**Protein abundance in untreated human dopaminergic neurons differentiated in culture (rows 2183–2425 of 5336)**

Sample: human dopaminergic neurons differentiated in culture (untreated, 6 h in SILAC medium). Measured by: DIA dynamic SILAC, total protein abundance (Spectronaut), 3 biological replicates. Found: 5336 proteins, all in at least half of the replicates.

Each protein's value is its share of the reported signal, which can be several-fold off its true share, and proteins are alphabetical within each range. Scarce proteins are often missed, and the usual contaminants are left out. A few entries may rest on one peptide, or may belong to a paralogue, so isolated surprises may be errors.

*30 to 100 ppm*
ABHD16A
ACTR10
ADSL
AP3M1
AP3S1
ARID1A
ATCAY
ATRX
AUH
BAG1
BCKDHA
BLOC1S2
BRD3
BRD4
C8orf82
CCDC6
CD2BP2
CERS6
CHORDC1
CLIP1
CSTF3
CYB5R1
CYLD
DIS3
EI24
EIF2A
EXOC5
EXOSC2
FAM162A
FAM98A
GRK6
GRSF1
GSN
HDHD5
HECTD4
HINT3
HMGA2
HPCAL4
HSPA2
IDH3B
KDM1A
KGD4
LANCL2
LRPAP1
LRRC57
LSM12
MAN2B1
MCM6
MGST3
MIEN1
MPHOSPH6
MSH2
MTMR1
NADK2
NANS
NARS2
NEO1
NOP58
NRDC
NUCB2
NUDT16L1
NUP107
NUP54
NXN
PANK4
PDCD10
PEX14
PLGRKT
PLRG1
POLB
POLR2F
PPID
PPP4R3A
PPT2
PRRC1
PRRC2A
PSMD9
PTGR1
PYCR1
RABGAP1
RSRC2
SAMHD1
SCO1
SEC62
SERPINB6
SEZ6L2
SLC27A4
SLC44A2
SLC4A7
SSBP3
SYMPK
SYN3
SYNGR3
TBL1XR1
TFCP2
TIMM10
TIMM50
TMA7B/TMA7
TMCC1
TMEM167A
TMEM263
TRIM3
TRIM67
UMPS
USP11
USP39
USP47
VPS33B
VPS36
WASL
WDR48
WDR7
XPO5
ZNF638

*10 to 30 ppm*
AKT1
ALDH4A1
ASMTL
ATG3
ATL2
ATP6AP2
ATP6V1C1
BABAM1
BRD2
BTF3
CAMK1
CBX8
CCDC43
CHN1
CHTOP
CHURC1-FNTB
CLINT1
CNPY3
COLGALT1
CPT2
CTIF
CTSC
CYBC1
DAP3
DARS2
DCC
EIF1B
EMC8
EXOC2
EXOC8
FAM20B
FARP1
GBE1
GCLC
GDAP1L1
GET1-SH3BGR
GGA1
GHITM
GMPPB
HOMER3
HSPBP1
IQGAP1
JAGN1
JAM3
KATNB1
KBTBD6
KIDINS220
LIN28B
LSM1
LYSMD1
MBOAT7
MCCC2
MEAK7
MED18
MFAP1
MICAL1
MICOS13
MRPS26
MTA1
MUC16
MVK
NAA50
NBEA
NDUFA12
NDUFA9
NENF
NLGN4X
NOP10
NPC1
NSUN2
NUBP2
NUP153
NUP62
PDE4B
PGM1
PGM2
PHF6
POLR2L
PRPF38A
PSMF1
PYM1
QTRT1
RAB12
RALA
RALGAPA1
RASA1
RER1
RETREG3
RPE
RPL37A
RPS17
RPS6KA3
RUNDC3A
SAR1A
SCG3
SEC24A
SEPTIN8
SERPINB9
SF3B5
SH3GL3
SHOC2
SLC12A5
SNAPIN
SNF8
STARD3NL
STAU1
STMN2
TAX1BP3
TBC1D15
TEX264
TH
TM7SF2
TM9SF3
TMED5
TMOD3
TNIK
TRAPPC2L
TRNT1
TSFM
UBE2Q1
UBE2R2
UBXN6
USP15
USP24
VPS4B
VWA5A
WNK1
XPOT
YES1